# PCBER1 – Phenylcoumaran benzylic ether reductase 1, Arabidopsis thaliana

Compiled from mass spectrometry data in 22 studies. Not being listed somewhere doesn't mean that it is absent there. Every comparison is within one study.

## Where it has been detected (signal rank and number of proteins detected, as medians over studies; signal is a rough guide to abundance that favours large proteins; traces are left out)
  cultured cells	#780 of 3500 (3 studies, 630 to 1300)
  embryo	#1000 of 1900 (1 study)
  seed	#2200 of 7800 (1 study)
  cell suspension culture	#2300 of 4800 (1 study)
  seedling	#3000 of 6100 (3 studies, 1200 to 4000)
  whole plant	#2800 of 4900 (3 studies, 2100 to 4900)
  root	#3300 of 5700 (6 studies, 2000 to 5200)

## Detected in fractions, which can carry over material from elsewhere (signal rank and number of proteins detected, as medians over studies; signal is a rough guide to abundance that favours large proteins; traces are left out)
  cell suspension culture, soluble fraction	#1500 of 6000 (1 study)

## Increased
  pNHP1 line vs wild type, in leaves of 28-day-old Arabidopsis thaliana plants: 2.6× (n=3)
  pNHP2 line vs wild type, in leaves of 28-day-old Arabidopsis thaliana plants: 2.4× (n=3)
  snap33-1 mutant vs wild type, in 12-day-old Arabidopsis thaliana seedlings: 1.6× (n=3)
  nitrogen starvation vs control with nitrogen, in Arabidopsis thaliana Col-0 plants: 2.2× (n=4)
  carbon starvation vs control with carbon, in atg5 knockout, in Arabidopsis thaliana plants: 1.9× (n=4)
  nitrogen starvation vs control with nitrogen, in atg5 knockout, in Arabidopsis thaliana plants: 2.3× (n=4)
  carbon starvation vs control with carbon, in atg7 knockout, in Arabidopsis thaliana plants: 1.7× (n=4); this study has 3 more such comparisons

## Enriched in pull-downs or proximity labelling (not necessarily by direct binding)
  histone H2B-TurboID pull-down vs nuclear TurboID-YFP control, in biotin-labelled streptavidin pull-downs from transgenic Arabidopsis thaliana seedlings expressing nuclear TurboID-YFP: 4.8× (n=3)